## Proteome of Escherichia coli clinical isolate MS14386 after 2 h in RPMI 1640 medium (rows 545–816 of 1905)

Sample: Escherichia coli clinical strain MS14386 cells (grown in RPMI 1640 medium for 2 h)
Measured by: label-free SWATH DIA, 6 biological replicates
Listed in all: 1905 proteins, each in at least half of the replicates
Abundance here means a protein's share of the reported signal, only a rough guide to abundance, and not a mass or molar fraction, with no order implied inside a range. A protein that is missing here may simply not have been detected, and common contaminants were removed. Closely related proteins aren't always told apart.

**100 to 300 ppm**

| gene name | accession | protein |
| --- | --- | --- |
| accB | P0ABD8 | Biotin carboxyl carrier protein of acetyl-CoA carboxylase |
| add | P22333 | Adenosine deaminase |
| aldA | P25553 | Lactaldehyde dehydrogenase |
| amyA | P26612 | Cytoplasmic alpha-amylase |
| appA | P07102 | Phytase AppA |
| apt | P69503 | Adenine phosphoribosyltransferase |
| araF | P02924 | L-arabinose-binding periplasmic protein |
| arcB | P0AEC3 | Aerobic respiration control sensor protein ArcB |
| argG | P0A6E4 | Argininosuccinate synthase |
| argT | P09551 | Lysine/arginine/ornithine-binding periplasmic protein |
| aroA | P0A6D3 | 3-phosphoshikimate 1-carboxyvinyltransferase |
| aroB | P07639 | 3-dehydroquinate synthase |
| aroG | P0AB91 | Phospho-2-dehydro-3-deoxyheptonate aldolase, Phe-sensitive |
| aroH | P00887 | Phospho-2-dehydro-3-deoxyheptonate aldolase, Trp-sensitive |
| aroK | P0A6D7 | Shikimate kinase 1 |
| astC | P77581 | Succinylornithine transaminase |
| atpC | P0A6E6 | ATP synthase epsilon chain |
| bepA | P66948 | Beta-barrel assembly-enhancing protease |
| betB | P17445 | Betaine aldehyde dehydrogenase |
| bglA | Q46829 | 6-phospho-beta-glucosidase BglA |
| bioD2 | P0A6E9 | ATP-dependent dethiobiotin synthetase BioD 2 |
| blc | P0A901 | Outer membrane lipoprotein Blc |
| btuE | P06610 | Thioredoxin/glutathione peroxidase BtuE |
| can | P61517 | Carbonic anhydrase 2 |
| cdd | P0ABF6 | Cytidine deaminase |
| cfa | P0A9H7 | Cyclopropane-fatty-acyl-phospholipid synthase |
| cmk | P0A6I0 | Cytidylate kinase |
| coaBC | P0ABQ0 | Coenzyme A biosynthesis bifunctional protein CoaBC |
| cpoB | P45955 | Cell division coordinator CpoB |
| cpxR | P0AE88 | Transcriptional regulatory protein CpxR |
| cyoA | P0ABJ1 | Cytochrome bo(3) ubiquinol oxidase subunit 2 |
| cyoB | P0ABI8 | Cytochrome bo(3) ubiquinol oxidase subunit 1 |
| cysE | P0A9D4 | Serine acetyltransferase |
| cysH | P17854 | Phosphoadenosine 5'-phosphosulfate reductase |
| cysI | P17846 | Sulfite reductase [NADPH] hemoprotein beta-component |
| cysJ | P38038 | Sulfite reductase [NADPH] flavoprotein alpha-component |
| cysS | P21888 | Cysteine--tRNA ligase |
| darP | P0A8X0 | Dual-action ribosomal maturation protein DarP |
| dcd | P28248 | dCTP deaminase |
| dcp | P24171 | Dipeptidyl carboxypeptidase |
| ddlB | P07862 | D-alanine--D-alanine ligase B |
| deaD | P0A9P6 | ATP-dependent RNA helicase DeaD |
| dld | P06149 | Quinone-dependent D-lactate dehydrogenase |
| dmsB | P18776 | Anaerobic dimethyl sulfoxide reductase chain B |
| dnaJ | P08622 | Chaperone protein DnaJ |
| dnaN | P0A988 | Beta sliding clamp |
| dolP | P64596 | Outer membrane lipoprotein DolP |
| dxs | P77488 | 1-deoxy-D-xylulose-5-phosphate synthase |
| eco | P23827 | Ecotin |
| elaA | P0AEH3 | Protein ElaA |
| engB | P0A6P7 | Probable GTP-binding protein EngB |
| erpA | P0ACC3 | Iron-sulfur cluster insertion protein ErpA |
| fabZ | P0A6Q6 | 3-hydroxyacyl-[acyl-carrier-protein] dehydratase FabZ |
| fadE | Q47146 | Acyl-coenzyme A dehydrogenase |
| fimC | P31697 | Chaperone protein FimC |
| folM | P0AFS3 | Dihydromonapterin reductase |
| frmA | P25437 | S-(hydroxymethyl)glutathione dehydrogenase |
| fruB | P69811 | Multiphosphoryl transfer protein |
| ftsA | P0ABH0 | Cell division protein FtsA |
| fucU | P0AEN8 | L-fucose mutarotase |
| fumA | P0AC33 | Fumarate hydratase class I, aerobic |
| fumB | P14407 | Fumarate hydratase class I, anaerobic |
| fumC | P05042 | Fumarate hydratase class II |
| galE | P09147 | UDP-glucose 4-epimerase |
| galF | P0AAB6 | UTP--glucose-1-phosphate uridylyltransferase |
| galK | P0A6T3 | Galactokinase |
| gcd | P15877 | Quinoprotein glucose dehydrogenase |
| gdhA | P00370 | NADP-specific glutamate dehydrogenase |
| ghrB | P37666 | Glyoxylate/hydroxypyruvate reductase B |
| glgB | P07762 | 1,4-alpha-glucan branching enzyme GlgB |
| glgC | P0A6V1 | Glucose-1-phosphate adenylyltransferase |
| glgP | P0AC86 | Glycogen phosphorylase |
| glk | P0A6V8 | Glucokinase |
| glmM | P31120 | Phosphoglucosamine mutase |
| glnB | P0A9Z1 | Nitrogen regulatory protein P-II 1 |
| glnQ | P10346 | Glutamine transport ATP-binding protein GlnQ |
| glpB | P13033 | Anaerobic glycerol-3-phosphate dehydrogenase subunit B |
| glpC | P0A996 | Anaerobic glycerol-3-phosphate dehydrogenase subunit C |
| glpX | P0A9C9 | Fructose-1,6-bisphosphatase 1 class 2 |
| glyQ | P00960 | Glycine--tRNA ligase alpha subunit |
| gor | P06715 | Glutathione reductase |
| gpr | Q46851 | L-glyceraldehyde 3-phosphate reductase |
| gsiB | P75797 | Glutathione-binding protein GsiB |
| gstB | P0ACA7 | Glutathione S-transferase GstB |
| guaC | P60560 | GMP reductase |
| gudD | P0AES2 | Glucarate dehydratase |
| gutQ | P17115 | Arabinose 5-phosphate isomerase GutQ |
| hcp | P75825 | Hydroxylamine reductase |
| hcr | P75824 | NADH oxidoreductase HCR |
| hemB | P0ACB2 | Delta-aminolevulinic acid dehydratase |
| hemC | P06983 | Porphobilinogen deaminase |
| hemY | P0ACB7 | Protein HemY |
| hflX | P25519 | GTPase HflX |
| hfq | P0A6X3 | RNA-binding protein Hfq |
| hipA | P23874 | Serine/threonine-protein kinase toxin HipA |
| hisJ | P0AEU0 | Histidine-binding periplasmic protein |
| hmp | P24232 | Flavohemoprotein |
| hpf | P0AFX0 | Ribosome hibernation promoting factor |
| hrpA | P43329 | ATP-dependent RNA helicase HrpA |
| hscA | P0A6Z1 | Chaperone protein HscA |
| hsdM | P08957 | Type I restriction enzyme EcoKI methylase subunit |
| hslV | P0A7B8 | ATP-dependent protease subunit HslV |
| hxpA | P77625 | Hexitol phosphatase A |
| hxpB | P77247 | Hexitol phosphatase B |
| hybC | P0ACE0 | Hydrogenase-2 large chain |
| ilvE | P0AB80 | Branched-chain-amino-acid aminotransferase |
| kdgR | P76268 | HTH-type transcriptional regulator KdgR |
| kdpE | P21866 | KDP operon transcriptional regulatory protein KdpE |
| kdsB | P04951 | 3-deoxy-manno-octulosonate cytidylyltransferase |
| ligA | P15042 | DNA ligase |
| lolA | P61316 | Outer-membrane lipoprotein carrier protein |
| lolB | P61320 | Outer-membrane lipoprotein LolB |
| lptB | P0A9V1 | Lipopolysaccharide export system ATP-binding protein LptB |
| lptE | P0ADC1 | LPS-assembly lipoprotein LptE |
| lpxA | P0A722 | Acyl-[acyl-carrier-protein]--UDP-N-acetylglucosamine O-acyltransferase |
| lysC | P08660 | Lysine-sensitive aspartokinase 3 |
| mak | P23917 | Fructokinase |
| malM | P03841 | Maltose operon periplasmic protein |
| map | P0AE18 | Methionine aminopeptidase |
| mdoD | P40120 | Glucans biosynthesis protein D |
| metH | P13009 | Methionine synthase |
| metJ | P0A8U6 | Met repressor |
| mhpC | P77044 | 2-hydroxy-6-oxononadienedioate/2-hydroxy-6-oxononatrienedioate hydrolase |
| minC | P18196 | Septum site-determining protein MinC |
| minE | P0A734 | Cell division topological specificity factor |
| mlaD | P64604 | Intermembrane phospholipid transport system binding protein MlaD |
| mlaF | P63386 | Intermembrane phospholipid transport system ATP-binding protein MlaF |
| mnmE | P25522 | tRNA modification GTPase MnmE |
| moeA | P12281 | Molybdopterin molybdenumtransferase |
| mog | P0AF03 | Molybdopterin adenylyltransferase |
| mppA | P77348 | Periplasmic murein peptide-binding protein MppA |
| mrcB | P02919 | Penicillin-binding protein 1B |
| msrA | P0A744 | Peptide methionine sulfoxide reductase MsrA |
| mug | P0A9H1 | G/U mismatch-specific DNA glycosylase |
| mukB | P22523 | Chromosome partition protein MukB |
| murC | P17952 | UDP-N-acetylmuramate--L-alanine ligase |
| murD | P14900 | UDP-N-acetylmuramoylalanine--D-glutamate ligase |
| murE | P22188 | UDP-N-acetylmuramoyl-L-alanyl-D-glutamate--2,6-diaminopimelate ligase |
| murG | P17443 | UDP-N-acetylglucosamine--N-acetylmuramyl-(pentapeptide) pyrophosphoryl-undecaprenol N-acetylglucosamine transferase |
| nagE | P09323 | PTS system N-acetylglucosamine-specific EIICBA component |
| napA | P33937 | Periplasmic nitrate reductase |
| ndh | P00393 | Type II NADH:quinone oxidoreductase |
| nfuA | P63020 | Fe/S biogenesis protein NfuA |
| nlpD | P0ADA3 | Murein hydrolase activator NlpD |
| norV | Q46877 | Anaerobic nitric oxide reductase flavorubredoxin |
| nrdB | P69924 | Ribonucleoside-diphosphate reductase 1 subunit beta |
| nrdR | P0A8D0 | Transcriptional repressor NrdR |
| nuoA | P0AFC3 | NADH-quinone oxidoreductase subunit A |
| nuoI | P0AFD6 | NADH-quinone oxidoreductase subunit I |
| nusB | P0A780 | Transcription antitermination protein NusB |
| obgE | P42641 | GTPase ObgE/CgtA |
| ompW | P0A915 | Outer membrane protein W |
| ompX | P0A917 | Outer membrane protein X |
| oppD | P76027 | Oligopeptide transport ATP-binding protein OppD |
| parC | P0AFI2 | DNA topoisomerase 4 subunit A |
| patD | P77674 | Gamma-aminobutyraldehyde dehydrogenase |
| pdxB | P05459 | Erythronate-4-phosphate dehydrogenase |
| pdxI | P25906 | Pyridoxine 4-dehydrogenase |
| pdxJ | P0A794 | Pyridoxine 5'-phosphate synthase |
| phoU | P0A9K7 | Phosphate-specific transport system accessory protein PhoU |
| plsB | P0A7A7 | Glycerol-3-phosphate acyltransferase |
| pntB | P0AB67 | NAD(P) transhydrogenase subunit beta |
| ppiC | P0A9L5 | Peptidyl-prolyl cis-trans isomerase C |
| ppsR | P0A8A4 | Phosphoenolpyruvate synthase regulatory protein |
| ppx | P0AFL6 | Exopolyphosphatase |
| pqiB | P43671 | Intermembrane transport protein PqiB |
| prc | P23865 | Tail-specific protease |
| preA | P25889 | NAD-dependent dihydropyrimidine dehydrogenase subunit PreA |
| proB | P0A7B5 | Glutamate 5-kinase |
| proC | P0A9L8 | Pyrroline-5-carboxylate reductase |
| proQ | P45577 | RNA chaperone ProQ |
| prpB | P77541 | 2-methylisocitrate lyase |
| ptrA | P05458 | Protease 3 |
| purU | P37051 | Formyltetrahydrofolate deformylase |
| pxpC | P75745 | 5-oxoprolinase subunit C |
| pyrD | P0A7E1 | Dihydroorotate dehydrogenase (quinone) |
| pyrE | P0A7E3 | Orotate phosphoribosyltransferase |
| qmcA | P0AA53 | Protein QmcA |
| rapA | P60240 | RNA polymerase-associated protein RapA |
| rbfA | P0A7G2 | 30S ribosome-binding factor |
| rcsB | P0DMC7 | Transcriptional regulatory protein RcsB |
| rdgB | P52061 | dITP/XTP pyrophosphatase |
| recB | P08394 | RecBCD enzyme subunit RecB |
| ribB | P0A7J0 | 3,4-dihydroxy-2-butanone 4-phosphate synthase |
| ribD | P25539 | Riboflavin biosynthesis protein RibD |
| rlmB | P63177 | 23S rRNA (guanosine-2'-O-)-methyltransferase RlmB |
| rlpA | P10100 | Endolytic peptidoglycan transglycosylase RlpA |
| rnc | P0A7Y0 | Ribonuclease 3 |
| rob | P0ACI0 | Right origin-binding protein |
| rodZ | P27434 | Cytoskeleton protein RodZ |
| rpe | P0AG07 | Ribulose-phosphate 3-epimerase |
| rplW | P0ADZ0 | Large ribosomal subunit protein uL23 |
| rseB | P0AFX9 | Sigma-E factor regulatory protein RseB |
| rsmD | P0ADX9 | Ribosomal RNA small subunit methyltransferase D |
| rsmH | P60390 | Ribosomal RNA small subunit methyltransferase H |
| sbcC | P13458 | Nuclease SbcCD subunit C |
| sdhD | P0AC44 | Succinate dehydrogenase hydrophobic membrane anchor subunit |
| slt | P0AGC3 | Soluble lytic murein transglycosylase |
| slyA | P0A8W2 | Transcriptional regulator SlyA |
| speA | P21170 | Biosynthetic arginine decarboxylase |
| spy | P77754 | Periplasmic chaperone Spy |
| ssb | P0AGE0 | Single-stranded DNA-binding protein |
| sufS | P77444 | Cysteine desulfurase |
| tas | P0A9T4 | Protein tas |
| tatA | P69428 | Sec-independent protein translocase protein TatA |
| thrB | P00547 | Homoserine kinase |
| thyA | P0A884 | Thymidylate synthase |
| tldD | P0AGG8 | Metalloprotease TldD |
| trmD | P0A873 | tRNA (guanine-N(1)-)-methyltransferase |
| trpGD | P00904 | Bifunctional protein TrpGD |
| ubiE | P0A887 | Ubiquinone/menaquinone biosynthesis C-methyltransferase UbiE |
| ubiK | Q46868 | Ubiquinone biosynthesis accessory factor UbiK |
| ugd | P76373 | UDP-glucose 6-dehydrogenase |
| ugpB | P0AG80 | sn-glycerol-3-phosphate-binding periplasmic protein UgpB |
| usg | P08390 | USG-1 protein |
| ushA | P07024 | Protein UshA |
| uvrB | P0A8F8 | UvrABC system protein B |
| xthA | P09030 | Exodeoxyribonuclease III |
| yajO | P77735 | 1-deoxyxylulose-5-phosphate synthase YajO |
| ybaK | P0AAR3 | Cys-tRNA(Pro)/Cys-tRNA(Cys) deacylase YbaK |
| ybgI | P0AFP6 | GTP cyclohydrolase 1 type 2 homolog |
| ybgS | P0AAV6 | Uncharacterized protein YbgS |
| ybhC | P46130 | Putative acyl-CoA thioester hydrolase YbhC |
| ybhG | P75777 | UPF0194 membrane protein YbhG |
| ybiT | P0A9U3 | Probable ATP-binding protein YbiT |
| ycaR | P0AAZ7 | UPF0434 protein YcaR |
| yceH | P29217 | UPF0502 protein YceH |
| ycfP | P0A8E1 | UPF0227 protein YcfP |
| ychN | P0AB52 | Protein YchN |
| yciE | P21363 | Protein YciE |
| yciF | P21362 | Protein YciF |
| yciK | P31808 | Uncharacterized oxidoreductase YciK |
| yciO | P0AFR4 | Uncharacterized protein YciO |
| ydcL | P64451 | Uncharacterized lipoprotein YdcL |
| ydeN | P77318 | Uncharacterized sulfatase YdeN |
| ydfG | P39831 | NADP-dependent 3-hydroxy acid dehydrogenase YdfG |
| ydgJ | P77376 | Uncharacterized oxidoreductase YdgJ |
| ydhF | P76187 | Oxidoreductase YdhF |
| ydiJ | P77748 | D-2-hydroxyglutarate dehydrogenase |
| yebE | P33218 | Inner membrane protein YebE |
| yebF | P33219 | Protein YebF |
| yebV | P64503 | Uncharacterized protein YebV |
| yeiP | P0A6N8 | Elongation factor P-like protein |
| yfeX | P76536 | Dye-decolorizing peroxidase YfeX |
| yfhM | P76578 | Alpha-2-macroglobulin |
| yfiF | P0AGJ5 | Uncharacterized tRNA/rRNA methyltransferase YfiF |
| ygeY | P65807 | Uncharacterized protein YgeY |
| ygfK | Q46811 | Putative oxidoreductase YgfK |
| yghJ | P0CK95 | Putative lipoprotein AcfD homolog |
| yghU | Q46845 | Disulfide-bond oxidoreductase YghU |
| ygiC | P0ADT5 | Putative acid--amine ligase YgiC |
| ygiM | P0ADT8 | Uncharacterized protein YgiM |
| yhdJ | P28638 | DNA adenine methyltransferase YhdJ |
| yhgF | P46837 | Protein YhgF |
| yhhX | P46853 | Uncharacterized oxidoreductase YhhX |
| yhiI | P37626 | Uncharacterized protein YhiI |
| yhjG | P37645 | AsmA family protein YhjG |
| yibN | P0AG27 | Uncharacterized protein YibN |
| yibT | Q2M7R5 | Uncharacterized protein YibT |
| yicC | P23839 | Endoribonuclease YicC |
| yidC | P25714 | Membrane protein insertase YidC |
| yiiS | P32162 | UPF0381 protein YiiS |
| yjdC | P0ACU7 | HTH-type transcriptional regulator YjdC |
| yjdM | P0AFJ1 | Protein YjdM |
| yjdN | P16681 | Protein YjdN |
| ynfD | P76172 | Uncharacterized protein YnfD |
| yniA | P77739 | Probable ketoamine kinase YniA |
| ynjE | P78067 | Thiosulfate sulfurtransferase YnjE |
| yqjG | P42620 | Glutathionyl-hydroquinone reductase YqjG |
| ytfE | P69506 | Iron-sulfur cluster repair protein YtfE |
| ytfQ | P39325 | Galactofuranose-binding protein YtfQ |
| yuaQ | Q9JMS3 | Uncharacterized protein YuaQ |